== Fanconi anemia group E protein (FANCE) in Homo sapiens ==

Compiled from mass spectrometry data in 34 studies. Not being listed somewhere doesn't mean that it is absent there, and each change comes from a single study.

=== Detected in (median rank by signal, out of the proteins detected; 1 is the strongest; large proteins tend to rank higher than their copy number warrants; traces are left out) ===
- Ramos cells — #3500 of 6800 (1 study)
- SUM159PT cells — #4400 of 6400 (1 study)
- NALM-6 cells — #5100 of 8100 (1 study)
- K562 cells — #4700 of 6900 (2 studies, 3900 to 5500)
- 1321N1 cells — #6100 of 11000 (1 study)
- HCT116 cells — #5600 of 9000 (2 studies, 4500 to 6800)

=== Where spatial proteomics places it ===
- nucleus — NCI-H2009 cells
- cytosol, including cytoskeleton (UniProt gives nucleus) — HCC827 cells
- cytosol (UniProt gives nucleus) — HEK293 cells

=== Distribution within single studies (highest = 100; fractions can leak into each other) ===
- HCC2157 cells 100, HCC1599 cells 69, MDA-MB-468 cells 69, MDA-MB-453 cells 63, down to SUM185PE cells 54
- fractions of HEK293T cells: SEC61b-positive ER membrane vesicles 100, whole 61, microsomes 38

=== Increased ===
- human HT-1080 cells | NCGC-6782 (1 µM, 24 h) vs DMSO | 3.1x (n=4)
- human IMR90 lung fibroblasts | 8 uM Bortezomib (4 h) vs untreated, proliferative cells | 1.6x (n=4)
- H9 human embryonic stem cells differentiating into induced neurons by NGN2 induction | day 2 vs day 0 of neuronal differentiation | 1.4x (n=2)
- H9 human embryonic stem cells differentiating into induced neurons by NGN2 induction | day 8 vs day 0 of neuronal differentiation | 1.4x (n=2)
- H9 human embryonic stem cells differentiating into induced neurons by NGN2 induction | day 10 vs day 0 of neuronal differentiation | 1.4x (n=2)
- human induced pluripotent stem cells 201B7 vs human dermal fibroblasts HDF1388 in culture | iPSC 201B7 vs parental dermal fibroblasts | quantified only in iPSC (n=3)
- human KOLF2.1J iPSCs differentiated into neurons in culture | day 3 of neuronal differentiation vs undifferentiated iPSCs | 1.9x (n=5)
- early-stage non-small cell lung cancer tumours | squamous cell carcinoma vs adenocarcinoma | 1.9x (n=32)
- early-stage non-small cell lung cancer tumours | large cell neuroendocrine carcinoma vs adenocarcinoma | 2.6x (n=10)

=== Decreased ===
- human A431 epidermoid carcinoma cells | gefitinib (48 h) vs untreated, both with control siRNA | 1.7x (n=3)
- human A431 epidermoid carcinoma cells | gefitinib (48 h) vs untreated, both with BCL6 siRNA | 1.3x (n=3)
- human HCT-116 colon cancer cells | CB039 (24 h) vs DMSO | 1.5x (n=4)
- human HEK293 cells | BI03058451 (1 µM, 24 h) vs DMSO | 1.8x (n=3)
- human HEK293 cells | cycloheximide (100 µg/ml, 24 h) vs DMSO | 1.8x (n=3)
- human HEK293 cells | CC-885 (1 µM, 24 h) vs DMSO | 1.7x (n=3)
- human HEK293 wild-type cells | hypoxia (1% O2, 1 week) vs normoxia (21% O2) | quantified only in Normoxia (n=3)
- human HT-1080 fibrosarcoma cells | elesclomol with CuCl2 vs vehicle (DMSO) | 1.4x (n=3)
- human HT-1080 fibrosarcoma cells | RSL3 vs vehicle (DMSO) | 1.5x (n=3)
- human HT29 colorectal cancer cells | PHD2 and GSTP1 double knockout vs control | quantified only in Control (n=3)
- NP-40-insoluble fraction of human IMR90 lung fibroblasts | replicative senescent vs proliferative, both ATP-supplemented | quantified only in Proliferative ATP (n=4)
- proliferative early-passage human IMR90 lung fibroblasts | Inflachromene (5 days) vs untreated | quantified only in untreated (n=3)
- proliferative early-passage human IMR90 lung fibroblasts | DMAG-17 (3 days) vs untreated | quantified only in untreated (n=3)
- proliferative early-passage human IMR90 lung fibroblasts | serum starvation (0.01% FBS, 1 day) vs complete medium | quantified only in untreated (n=3)
- human IMR90 lung fibroblasts | replicative senescence vs proliferative, both treated with 8 uM Bortezomib for 4 h | 1.7x (n=4)
- human iPSC-derived cells carrying doxycycline-inducible NGN2, cultured feeder-free | day 7 of neuronal induction vs undifferentiated iPSCs | quantified only in iPSC (n=3)
- human KOLF2.1J iPSCs differentiated into neurons in culture | day 7 of neuronal differentiation vs undifferentiated iPSCs | 2x (n=5)
- human NCI-H660 cells | compound T (48 h) vs DMSO | 2x (n=3)
- human U251 glioblastoma cells under continuous temozolomide treatment | temozolomide for 3 days vs untreated | 1.8x (n=5)
- human U251 glioblastoma cells under continuous temozolomide treatment | temozolomide for 6 days vs untreated | 1.6x (n=5)
- human U251 glioblastoma cells under continuous temozolomide treatment | temozolomide for 10 days vs untreated | 1.7x (n=5)

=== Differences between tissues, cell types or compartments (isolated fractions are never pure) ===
- human HEK293T cells expressing cleavable epitope-tagged SEC61b | microsomes vs cell lysate | 1.7x lower (n=3)

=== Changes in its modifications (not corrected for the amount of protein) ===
- S180 phosphorylation (Q9HB96): human DLD-1 cells | 10% serum (10 min) vs untreated | 1.7x lower (n=4)
- S194 phosphorylation (Q9HB96): human pancreatic ductal adenocarcinoma cells | copanlisib (24 h) vs vehicle control (24 h) | 1.9x lower (n=3)
- S194 phosphorylation (Q9HB96): human pancreatic ductal adenocarcinoma cells | copanlisib plus subasumstat (24 h) vs vehicle control (24 h) | 1.6x lower (n=3)
- S204 phosphorylation (Q9HB96): human BL-2 Burkitt lymphoma cells | 30 min anti-IgM stimulation vs unstimulated, both with DMSO solvent | 3.5x higher (n=2)
- S204 phosphorylation (Q9HB96): human OVCAR-8 ovarian cancer cells | brigatinib (2.5 µM, 24 h) vs untreated | 1.6x lower (n=3)
- S204 phosphorylation (Q9HB96): human PANC-1 pancreatic carcinoma cells | vvDD-IL2 vaccinia virus infection vs mock | 1.4x higher (n=4)
- S204 and/or S210 phosphorylation (Q9HB96): human retinal pigment epithelial cells | okadaic acid vs untreated | 1.6x higher (n=3)
- S210 phosphorylation (Q9HB96): human BL-2 Burkitt lymphoma cells | 30 min anti-IgM stimulation vs unstimulated, both with DMSO solvent | 1.3x lower (n=2)
- S210 phosphorylation (Q9HB96): human U251 glioblastoma cells | 10 µM ALGERNON (72 h) vs untreated | 1.6x higher (n=4)
- S238 phosphorylation (Q9HB96): human HaCaT cells | 10% serum (10 min) vs untreated | 6.1x lower (n=4)
- S249 phosphorylation (Q9HB96): human NCI-H358 lung cancer cells | MRTX1257 (24 h) vs DMSO | 1.5x lower (n=4)